MGAL_10B026150 (Myosin I), Mytilus galloprovincialis

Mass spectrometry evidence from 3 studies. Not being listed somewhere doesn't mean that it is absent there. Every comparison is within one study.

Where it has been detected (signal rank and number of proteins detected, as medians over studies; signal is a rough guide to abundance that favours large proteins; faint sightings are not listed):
- hemocytes; no. 180 of 1100 (1 study)
- gill; no. 430 of 3600 (1 study)
- oocytes; no. 530 of 2700 (1 study)